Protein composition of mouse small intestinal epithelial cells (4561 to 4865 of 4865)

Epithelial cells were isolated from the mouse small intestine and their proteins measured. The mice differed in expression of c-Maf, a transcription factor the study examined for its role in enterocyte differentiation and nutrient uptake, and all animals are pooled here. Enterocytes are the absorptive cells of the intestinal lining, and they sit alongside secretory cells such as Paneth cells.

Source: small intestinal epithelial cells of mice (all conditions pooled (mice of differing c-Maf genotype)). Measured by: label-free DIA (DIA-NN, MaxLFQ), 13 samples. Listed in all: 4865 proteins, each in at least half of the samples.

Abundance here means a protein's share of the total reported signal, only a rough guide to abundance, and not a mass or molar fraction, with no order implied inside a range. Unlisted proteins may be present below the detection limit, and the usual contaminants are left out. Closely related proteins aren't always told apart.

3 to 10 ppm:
- Abhd17b
- Ablim1
- Acap2
- Acp3
- Alg14
- Alkbh5
- Anapc1
- Ano7
- Arhgap11a
- Arhgap32
- Arhgef18
- Arid1b
- Arid4a
- Ascc1
- Atox1
- Bag5
- Bcar1
- Bcar3
- Bend7
- Bin3
- Bnip5
- Btnl4
- Cald1
- Capn7
- Casc3
- Cc2d1b
- Cdk8
- Cep170b
- Ces1
- Ces1c
- Cgref1
- Chmp7
- Clu
- Cnnm3
- Cnot10
- Coa7
- Cog2
- Cracr2a
- Ctdspl2
- Dab2ip
- Ddx20
- Ddx51
- Defa39
- Dhx38
- Dimt1
- Ehbp1l1
- Enpp4
- Epha1
- Evpl
- Exoc3
- Exosc3
- Fbxo6
- Fgd4
- Fgg
- Fibp
- Fnbp4
- Fut4
- Gm10033
- Gm5431
- Golga3
- Gpat4
- Gramd1b
- Gtf2e2
- Gtf2h2
- Herc2
- Hgfac
- Igkv9-120
- Ints5
- Itga5
- Itsn2
- Kalrn
- Kdm5a
- Kmt2a
- Letmd1
- Liph
- Lrp4
- Lrrc75a
- Map3k4
- Marveld2
- Maz
- Mdc1
- Meak7
- Mecp2
- Mertk
- Mettl1
- Mettl13
- Mgat4b
- Mlx
- Mms19
- Mnat1
- Mocos
- Mre11
- Mtfr1l
- Nacc1
- Nadk
- Nbeal2
- Ncald
- Ncor1
- Nfia
- Nlrc4
- Nme6
- Nmnat1
- Noc3l
- Nom1
- Nudt16l1
- Nup62
- Nusap1
- Oga
- Pcid2
- Pcm1
- Pip4p2
- Plcl2
- Pnlip
- Pnpla2
- Polr1a
- Polrmt
- Prepl
- Prkd2
- Prorp
- Ptcd1
- Ptpn23
- Ptpn9
- Ptprj
- Pxk
- Qtrt2
- Rbm6
- Rbmx2
- Relch
- Rhbdf1
- Rhod
- Rint1
- Riox2
- Rnft1
- Rngtt
- Rnpc3
- Rtf2
- Sap130
- Sarg
- Sbf1
- Sec22a
- Sec61a2
- Selenop
- Shc1
- Shfl
- Slc25a17
- Slc37a1
- Slc4a1ap
- Slco2b1
- Sms
- Spats2
- Spen
- Spg21
- Stk16
- Svip
- Sytl1
- Tab1
- Tacc2
- Taf6
- Tango2
- Tbc1d9b
- Tmem102
- Tmem260
- Topbp1
- Tor3a
- Trappc10
- Trim33
- Trip13
- Trmt2a
- Tspan7
- Ttc17
- Unc93b1
- Upf3b
- Usp43
- Vangl1
- Vav2
- Vezt
- Vps35l
- Washc5
- Wdr11
- Wdr45
- Zbtb7b
- Zc3h14
- Zfp91
- Zfp930
- Zfx
- Znf687

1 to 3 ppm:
- 2310061I04Rik
- Akt1
- Alas1
- Alkbh7
- Ampd3
- Ankh
- Ankrd28
- Arhgap26
- Bltp1
- Bltp2
- Brpf1
- Cav1
- Cavin2
- Cdc20
- Cdca7
- Cenpc
- Champ1
- Chd7/Chd8/Chd9
- Clmn
- Cln3
- Cpeb2
- Cttnbp2nl
- Cxxc1
- Ddx55
- Dnajc16
- Dnajc21
- Enpp5
- Eogt
- Esf1
- Fam136a
- Fiz1
- Flnc
- Gimap7
- Git2
- Gorab
- Gpatch11
- Gtf3c3
- Gtpbp10
- Hdac4
- Hspg2
- Igfbp7
- Irak2
- Itgb5
- Kcmf1
- Kif15
- Lgmn
- Lnx2
- Lzts3
- Maea
- Mettl15
- Mff
- Morc2a
- Mtmr12
- Mtmr2
- Myrfl
- Nbn
- Ndst1
- Nf2
- Ngly1
- Nktr
- Nr2c2
- Nsa2
- Oas3
- Palld
- Patl1
- Pcf11
- Pcsk1
- Pdcl
- Pde4dip
- Peak1
- Prkce
- Uncharacterized protein C6orf132 homolog (Q91Z58)
- Ranbp10
- Rb1
- Retreg2
- Rmnd1
- Rnaseh2a
- Rnf14
- Rsbn1
- Setd2
- Sfxn2
- Sh3gl2
- Slc13a1
- Stard4
- Tbc1d10b
- Tbce
- Tdrd3
- Tmcc1
- Tmprss2
- Tp53bp1
- Trrap
- Ubr3
- Ubr7
- Usp30
- Vezf1
- Vps51
- Xylb
- Xylt2
- Zcchc7
- Zfand2b
- Zfp384
- Znf583
- Znf655
- Znf740
- Znf787
- Zyx

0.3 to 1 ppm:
- Fmn1
- Hirip3
- Myo5c
- Nelfa
- Pigq
- UPF0488 protein C8orf33 homolog (Q3U6N9)
- Smc6
- Smg7
- Tmem201
- Tpd52l1
- Traf2
- Usp6nl
- Zkscan1